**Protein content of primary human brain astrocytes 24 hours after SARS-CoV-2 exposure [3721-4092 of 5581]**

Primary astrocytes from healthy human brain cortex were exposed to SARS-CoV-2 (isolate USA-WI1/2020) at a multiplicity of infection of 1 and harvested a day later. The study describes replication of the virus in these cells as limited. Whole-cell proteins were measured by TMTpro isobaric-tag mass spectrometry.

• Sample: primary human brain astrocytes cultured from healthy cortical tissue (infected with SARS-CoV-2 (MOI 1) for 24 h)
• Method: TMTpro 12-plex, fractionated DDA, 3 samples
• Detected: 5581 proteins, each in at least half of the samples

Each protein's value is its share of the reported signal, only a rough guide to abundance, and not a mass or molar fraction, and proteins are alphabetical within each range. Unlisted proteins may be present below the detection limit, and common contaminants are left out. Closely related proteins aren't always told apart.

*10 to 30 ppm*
Gene name,Protein name
AAMDC,Mth938 domain-containing protein
ABCB10,"ATP-binding cassette sub-family B member 10, mitochondrial"
ABCB6,ATP-binding cassette sub-family B member 6
ACAD10,Acyl-CoA dehydrogenase family member 10
ACY1,Aminoacylase-1
ADAM12,Disintegrin and metalloproteinase domain-containing protein 12
ADO,2-aminoethanethiol dioxygenase
AFAP1L2,Actin filament-associated protein 1-like 2
AKR1C3,Aldo-keto reductase family 1 member C3
AKT1S1,Proline-rich AKT1 substrate 1
ALG13,UDP-N-acetylglucosamine transferase subunit ALG13
ALG6,"Dolichyl pyrophosphate Man9GlcNAc2 alpha-1,3-glucosyltransferase"
ANKMY2,Ankyrin repeat and MYND domain-containing protein 2
AP1S1,AP-1 complex subunit sigma-1A
AP1S2,AP-1 complex subunit sigma-2
ARFGEF1,Brefeldin A-inhibited guanine nucleotide-exchange protein 1
ARHGEF1,Rho guanine nucleotide exchange factor 1
ARL6IP6,ADP-ribosylation factor-like protein 6-interacting protein 6
ASAP1,"Arf-GAP with SH3 domain, ANK repeat and PH domain-containing protein 1"
ASL,Argininosuccinate lyase
ASNS,Asparagine synthetase [glutamine-hydrolyzing]
ATG3,Ubiquitin-like-conjugating enzyme ATG3
ATL2,Atlastin-2
ATOX1,Copper transport protein ATOX1
ATP4A,Potassium-transporting ATPase alpha chain 1
B4GALT7,"Beta-1,4-galactosyltransferase 7"
BCAT1,"Branched-chain-amino-acid aminotransferase, cytosolic"
BOD1L1,Biorientation of chromosomes in cell division protein 1-like 1
BOLA2,BolA-like protein 2
BPTF,Nucleosome-remodeling factor subunit BPTF
CA12,Carbonic anhydrase 12
CAMLG,Guided entry of tail-anchored proteins factor CAMLG
CBFB,Core-binding factor subunit beta
CBX8,Chromobox protein homolog 8
CC2D1B,Coiled-coil and C2 domain-containing protein 1B
CCDC12,Coiled-coil domain-containing protein 12
CCNY,Cyclin-Y
CCNYL1,Cyclin-Y-like protein 1
CDC23,Cell division cycle protein 23 homolog
CDC42EP4,Cdc42 effector protein 4
CDK17,Cyclin-dependent kinase 17
CDK2,Cyclin-dependent kinase 2
CDK5,Cyclin-dependent kinase 5
CDK9,Cyclin-dependent kinase 9
CELSR1,Cadherin EGF LAG seven-pass G-type receptor 1
CEND1,Cell cycle exit and neuronal differentiation protein 1
CFAP20,Cilia- and flagella-associated protein 20
CHD1,Chromodomain-helicase-DNA-binding protein 1
CHMP4A,Charged multivesicular body protein 4a
CIAO1,Probable cytosolic iron-sulfur protein assembly protein CIAO1
CLEC4F,C-type lectin domain family 4 member F
CLK2,Dual specificity protein kinase CLK2
CMBL,Carboxymethylenebutenolidase homolog
CNNM3,Metal transporter CNNM3
COG1,Conserved oligomeric Golgi complex subunit 1
COG7,Conserved oligomeric Golgi complex subunit 7
COL15A1,Collagen alpha-1(XV) chain
COL3A1,Collagen alpha-1(III) chain
CPM,Carboxypeptidase M
CREG1,Protein CREG1
CRYBG1,Beta/gamma crystallin domain-containing protein 1
CSTF2T,Cleavage stimulation factor subunit 2 tau variant
CTCF,Transcriptional repressor CTCF
CTSS,Cathepsin S
CWC22,Pre-mRNA-splicing factor CWC22 homolog
CXADR,Coxsackievirus and adenovirus receptor
DAAM1,Disheveled-associated activator of morphogenesis 1
DCAF1,DDB1- and CUL4-associated factor 1
DCK,Deoxycytidine kinase
DCUN1D3,DCN1-like protein 3
DCUN1D5,DCN1-like protein 5
DDA1,DET1- and DDB1-associated protein 1
DDX20,Probable ATP-dependent RNA helicase DDX20
DDX60,Probable ATP-dependent RNA helicase DDX60
DERA,Deoxyribose-phosphate aldolase
DHRS3,Short-chain dehydrogenase/reductase 3
DIMT1,Dimethyladenosine transferase
DKK3,Dickkopf-related protein 3
DMD,Dystrophin
DNAH2,Dynein axonemal heavy chain 2
DNAJB12,DnaJ homolog subfamily B member 12
DNAJC17,DnaJ homolog subfamily C member 17
DNAJC2,DnaJ homolog subfamily C member 2
DOCK5,Dedicator of cytokinesis protein 5
DOCK6,Dedicator of cytokinesis protein 6
DOLK,Dolichol kinase
DOP1B,Protein DOP1B
DPF2,Zinc finger protein ubi-d4
DPM3,Dolichol-phosphate mannosyltransferase subunit 3
EARS2,"Nondiscriminating glutamyl-tRNA synthetase EARS2, mitochondrial"
EED,Polycomb protein EED
EHMT2,Histone-lysine N-methyltransferase EHMT2
EIF2AK3,Eukaryotic translation initiation factor 2-alpha kinase 3
EIF2B4,Translation initiation factor eIF2B subunit delta
EIF2B5,Translation initiation factor eIF2B subunit epsilon
EMC4,ER membrane protein complex subunit 4
EML3,Echinoderm microtubule-associated protein-like 3
ENC1,Ectoderm-neural cortex protein 1
ENG,Endoglin
ENOPH1,Enolase-phosphatase E1
ERCC2,General transcription and DNA repair factor IIH helicase subunit XPD
EXOSC2,Exosome complex component RRP4
EXTL3,Exostosin-like 3
FAF1,FAS-associated factor 1
FAM20B,Glycosaminoglycan xylosylkinase
FAM20C,Extracellular serine/threonine protein kinase FAM20C
FASTKD5,"FAST kinase domain-containing protein 5, mitochondrial"
FBXO2,F-box only protein 2
FGL2,Fibroleukin
FHIP2A,FHF complex subunit HOOK interacting protein 2A
FIBP,Acidic fibroblast growth factor intracellular-binding protein
FNTA,Protein farnesyltransferase/geranylgeranyltransferase type-1 subunit alpha
FUT8,"Alpha-(1,6)-fucosyltransferase"
GABARAPL2,Gamma-aminobutyric acid receptor-associated protein-like 2
GALK1,Galactokinase
GATD1,Glutamine amidotransferase-like class 1 domain-containing protein 1
GDAP2,Ganglioside-induced differentiation-associated protein 2
GDPD1,Lysophospholipase D GDPD1
GIT1,ARF GTPase-activating protein GIT1
GLB1L,Beta-galactosidase-1-like protein
GLCE,D-glucuronyl C5-epimerase
GLIPR1,Glioma pathogenesis-related protein 1
GMPPA,Mannose-1-phosphate guanylyltransferase regulatory subunit alpha
GNPTG,N-acetylglucosamine-1-phosphotransferase subunit gamma
GPAT4,Glycerol-3-phosphate acyltransferase 4
GSDME,Gasdermin-E
GTF2A2,Transcription initiation factor IIA subunit 2
GTF2H1,General transcription factor IIH subunit 1
GTF2H4,General transcription factor IIH subunit 4
GTF3C2,General transcription factor 3C polypeptide 2
GXYLT1,Glucoside xylosyltransferase 1
HDHD3,Haloacid dehalogenase-like hydrolase domain-containing protein 3
HIP1R,Huntingtin-interacting protein 1-related protein
HOMER3,Homer protein homolog 3
HSPA1L,Heat shock 70 kDa protein 1-like
HTT,Huntingtin
ICMT,Protein-S-isoprenylcysteine O-methyltransferase
IFNGR1,Interferon gamma receptor 1
IMP4,U3 small nucleolar ribonucleoprotein protein IMP4
INPPL1,"Phosphatidylinositol 3,4,5-trisphosphate 5-phosphatase 2"
INTS12,Integrator complex subunit 12
INTS2,Integrator complex subunit 2
INTS6,Integrator complex subunit 6
IQGAP2,Ras GTPase-activating-like protein IQGAP2
IQSEC1,IQ motif and SEC7 domain-containing protein 1
ITM2C,Integral membrane protein 2C
ITPRIP,"Inositol 1,4,5-trisphosphate receptor-interacting protein"
JAK1,Tyrosine-protein kinase JAK1
KDM2A,Lysine-specific demethylase 2A
KIAA2013,Uncharacterized protein KIAA2013
KIF3C,Kinesin-like protein KIF3C
KIF6,Kinesin-like protein KIF6
KRAS,GTPase KRas
L3HYPDH,Trans-3-hydroxy-L-proline dehydratase
LAMTOR5,Ragulator complex protein LAMTOR5
LDAF1,Lipid droplet assembly factor 1
LGALS8,Galectin-8
LGALS9,Galectin-9
LIN7A,Protein lin-7 homolog A
LOXL1,Lysyl oxidase homolog 1
LPGAT1,Acyl-CoA:lysophosphatidylglycerol acyltransferase 1
LRRC4B,Leucine-rich repeat-containing protein 4B
LRRC57,Leucine-rich repeat-containing protein 57
LYN,Tyrosine-protein kinase Lyn
MAFF,Transcription factor MafF
MARVELD1,MARVEL domain-containing protein 1
MBD1,Methyl-CpG-binding domain protein 1
MBOAT2,Membrane-bound glycerophospholipid O-acyltransferase 2
MCAT,"Malonyl-CoA-acyl carrier protein transacylase, mitochondrial"
MCEE,"Methylmalonyl-CoA epimerase, mitochondrial"
MCM3AP,Germinal-center associated nuclear protein
MCMBP,Mini-chromosome maintenance complex-binding protein
MCUB,"Calcium uniporter regulatory subunit MCUb, mitochondrial"
MDN1,Midasin
MEAF6,Chromatin modification-related protein MEAF6
MED23,Mediator of RNA polymerase II transcription subunit 23
MED24,Mediator of RNA polymerase II transcription subunit 24
MEPCE,7SK snRNA methylphosphate capping enzyme
MET,Hepatocyte growth factor receptor
MFSD1,Lysosomal dipeptide transporter MFSD1
MGME1,Mitochondrial genome maintenance exonuclease 1
MICAL3,[F-actin]-monooxygenase MICAL3
MICU2,"Calcium uptake protein 2, mitochondrial"
MLLT1,Protein ENL
MOB4,MOB-like protein phocein
MORC2,ATPase MORC2
MPP1,55 kDa erythrocyte membrane protein
MPV17,Mitochondrial inner membrane protein Mpv17
MRM3,"rRNA methyltransferase 3, mitochondrial"
MRPL14,Large ribosomal subunit protein uL14m
MRPL32,Large ribosomal subunit protein bL32m
MRPS10,Small ribosomal subunit protein uS10m
MRPS11,Small ribosomal subunit protein uS11m
MRPS12,Small ribosomal subunit protein uS12m
MSRB2,"Methionine-R-sulfoxide reductase B2, mitochondrial"
MT-ND5,NADH-ubiquinone oxidoreductase chain 5
MTCL1,Microtubule cross-linking factor 1
MTG1,Mitochondrial ribosome-associated GTPase 1
MTIF2,"Translation initiation factor IF-2, mitochondrial"
MTPAP,"Poly(A) RNA polymerase, mitochondrial"
MTX3,Metaxin-3
NCOR1,Nuclear receptor corepressor 1
NDRG3,Protein NDRG3
NDST1,Bifunctional heparan sulfate N-deacetylase/N-sulfotransferase 1
NDUFAF3,NADH dehydrogenase [ubiquinone] 1 alpha subcomplex assembly factor 3
NEDD4L,E3 ubiquitin-protein ligase NEDD4-like
NF1,Neurofibromin
NFKB1,Nuclear factor NF-kappa-B p105 subunit
NFXL1,NF-X1-type zinc finger protein NFXL1
NGLY1,Peptide-N(4)-(N-acetyl-beta-glucosaminyl)asparagine amidase
NIFK,MKI67 FHA domain-interacting nucleolar phosphoprotein
NMNAT1,Nicotinamide/nicotinic acid mononucleotide adenylyltransferase 1
NOC4L,Nucleolar complex protein 4 homolog
NOL10,Nucleolar protein 10
NOL8,Nucleolar protein 8
NOP14,Nucleolar protein 14
NOP16,Nucleolar protein 16
NPR2,Atrial natriuretic peptide receptor 2
NRDC,Nardilysin
NVL,Nuclear valosin-containing protein-like
OGFR,Opioid growth factor receptor
OXSM,"3-oxoacyl-[acyl-carrier-protein] synthase, mitochondrial"
P2RX4,P2X purinoceptor 4
PAK1,Serine/threonine-protein kinase PAK 1
PANK4,4'-phosphopantetheine phosphatase
PARD3,Partitioning defective 3 homolog
PARD6B,Partitioning defective 6 homolog beta
PCK1,"Phosphoenolpyruvate carboxykinase, cytosolic [GTP]"
PCNP,PEST proteolytic signal-containing nuclear protein
PCYOX1L,Prenylcysteine oxidase 1-like
PDCD1LG2,Programmed cell death 1 ligand 2
PDE12,"2',5'-phosphodiesterase 12"
PDZD8,PDZ domain-containing protein 8
PECR,Peroxisomal trans-2-enoyl-CoA reductase
PGP,Glycerol-3-phosphate phosphatase
PGS1,"CDP-diacylglycerol--glycerol-3-phosphate 3-phosphatidyltransferase, mitochondrial"
PIGN,GPI ethanolamine phosphate transferase 1
PIK3C3,Phosphatidylinositol 3-kinase catalytic subunit type 3
PISD,"Phosphatidylserine decarboxylase proenzyme, mitochondrial"
PKP2,Plakophilin-2
PLEKHO1,Pleckstrin homology domain-containing family O member 1
PLXDC2,Plexin domain-containing protein 2
PNISR,Arginine/serine-rich protein PNISR
PNO1,RNA-binding protein PNO1
POP1,Ribonucleases P/MRP protein subunit POP1
PPAN,Suppressor of SWI4 1 homolog
PPP2CB,Serine/threonine-protein phosphatase 2A catalytic subunit beta isoform
PRDM2,PR domain zinc finger protein 2
PRKACB,cAMP-dependent protein kinase catalytic subunit beta
PRPF39,Pre-mRNA-processing factor 39
PSME4,Proteasome activator complex subunit 4
PTGR2,Prostaglandin reductase 2
PTP4A2,Protein tyrosine phosphatase type IVA 2
PTX3,Pentraxin-related protein PTX3
PUS1,Pseudouridylate synthase 1 homolog
QRSL1,"Glutamyl-tRNA(Gln) amidotransferase subunit A, mitochondrial"
RAB11A,Ras-related protein Rab-11A
RAB2B,Ras-related protein Rab-2B
RABAC1,Prenylated Rab acceptor protein 1
RABGEF1,Rab5 GDP/GTP exchange factor
RALGAPB,Ral GTPase-activating protein subunit beta
RAP1A,Ras-related protein Rap-1A
RASA1,Ras GTPase-activating protein 1
RAVER1,Ribonucleoprotein PTB-binding 1
REPS1,RalBP1-associated Eps domain-containing protein 1
RETREG2,Reticulophagy regulator 2
RHBDF2,Inactive rhomboid protein 2
RING1,E3 ubiquitin-protein ligase RING1
RMC1,Regulator of MON1-CCZ1 complex
RMDN2,Regulator of microtubule dynamics protein 2
RMND1,Required for meiotic nuclear division protein 1 homolog
RNF13,E3 ubiquitin-protein ligase RNF13
RNF149,E3 ubiquitin-protein ligase RNF149
RNF214,RING finger protein 214
ROBO1,Roundabout homolog 1
RPP25L,Ribonuclease P protein subunit p25-like protein
RPP40,Ribonuclease P protein subunit p40
RPRD2,Regulation of nuclear pre-mRNA domain-containing protein 2
RRP15,RRP15-like protein
RRP7A,Ribosomal RNA-processing protein 7 homolog A
RYR3,Ryanodine receptor 3
SAR1B,Small COPII coat GTPase SAR1B
SCAMP2,Secretory carrier-associated membrane protein 2
SCLY,Selenocysteine lyase
SDC2,Syndecan-2
SDC4,Syndecan-4
SEC14L2,SEC14-like protein 2
SEC23B,Protein transport protein Sec23B
SERF2,Small EDRK-rich factor 2
SETD7,Histone-lysine N-methyltransferase SETD7
SEZ6L2,Seizure 6-like protein 2
SFRP5,Secreted frizzled-related protein 5
SFXN5,Sideroflexin-5
SGCB,Beta-sarcoglycan
SHB,SH2 domain-containing adapter protein B
SHTN1,Shootin-1
SIN3B,Paired amphipathic helix protein Sin3b
SIPA1,Signal-induced proliferation-associated protein 1
SLC2A3,"Solute carrier family 2, facilitated glucose transporter member 3"
SLC35A1,CMP-sialic acid transporter
SLC38A2,Sodium-coupled neutral amino acid symporter 2
SLC43A3,Equilibrative nucleobase transporter 1
SLC6A6,Sodium- and chloride-dependent taurine transporter
SLC7A11,Cystine/glutamate transporter
SMAD4,Mothers against decapentaplegic homolog 4
SMAD5,Mothers against decapentaplegic homolog 5
SMIM12,Small integral membrane protein 12
SNX17,Sorting nexin-17
SNX27,Sorting nexin-27
SORBS3,Vinexin
SRBD1,S1 RNA-binding domain-containing protein 1
SRFBP1,Serum response factor-binding protein 1
STK11IP,Serine/threonine-protein kinase 11-interacting protein
STS,Steryl-sulfatase
SUMO3,Small ubiquitin-related modifier 3
SURF1,Surfeit locus protein 1
TAOK1,Serine/threonine-protein kinase TAO1
TAPT1,Transmembrane anterior posterior transformation protein 1 homolog
TBC1D10B,TBC1 domain family member 10B
TBC1D9B,TBC1 domain family member 9B
TBCE,Tubulin-specific chaperone E
TERF2,Telomeric repeat-binding factor 2
TFB1M,"Dimethyladenosine transferase 1, mitochondrial"
TGFB1,Transforming growth factor beta-1 proprotein
THOC6,THO complex subunit 6
TIMM21,Mitochondrial import inner membrane translocase subunit Tim21
TKFC,Triokinase/FMN cyclase
TMEM131,Transmembrane protein 131
TMEM161A,Transmembrane protein 161A
TMEM209,Transmembrane protein 209
TMEM63A,Mechanosensitive cation channel TMEM63A
TMEM68,DGAT1/2-independent enzyme synthesizing storage lipids
TOX4,TOX high mobility group box family member 4
TPMT,Thiopurine S-methyltransferase
TPST1,Protein-tyrosine sulfotransferase 1
TRAPPC11,Trafficking protein particle complex subunit 11
TRIM21,E3 ubiquitin-protein ligase TRIM21
TRIM3,Tripartite motif-containing protein 3
TRIP4,Activating signal cointegrator 1
TRMT1,tRNA (guanine(26)-N(2))-dimethyltransferase
TRPM4,Transient receptor potential cation channel subfamily M member 4
TRRAP,Transformation/transcription domain-associated protein
TUBGCP2,Gamma-tubulin complex component 2
TUBGCP3,Gamma-tubulin complex component 3
TWSG1,Twisted gastrulation protein homolog 1
UBASH3B,Ubiquitin-associated and SH3 domain-containing protein B
UBE2G2,Ubiquitin-conjugating enzyme E2 G2
UBE2K,Ubiquitin-conjugating enzyme E2 K
UBE2O,(E3-independent) E2 ubiquitin-conjugating enzyme
UBTD1,Ubiquitin domain-containing protein 1
USP48,Ubiquitin carboxyl-terminal hydrolase 48
UTP3,Something about silencing protein 10
VAMP3,Vesicle-associated membrane protein 3
VAV2,Guanine nucleotide exchange factor VAV2
VPS11,Vacuolar protein sorting-associated protein 11 homolog
VPS26B,Vacuolar protein sorting-associated protein 26B
WASF2,Actin-binding protein WASF2
WDHD1,WD repeat and HMG-box DNA-binding protein 1
WDR74,WD repeat-containing protein 74
WIZ,Protein Wiz
WNT5B,Protein Wnt-5b
XPO7,Exportin-7
XPOT,Exportin-T
XRCC4,DNA repair protein XRCC4
ZDHHC17,Palmitoyltransferase ZDHHC17
ZDHHC20,Palmitoyltransferase ZDHHC20
ZHX2,Zinc fingers and homeoboxes protein 2
ZMIZ2,Zinc finger MIZ domain-containing protein 2
ZNF24,Zinc finger protein 24
ZNF823,Zinc finger protein 823
ZNG1B,Zinc-regulated GTPase metalloprotein activator 1B
ZPR1,Zinc finger protein ZPR1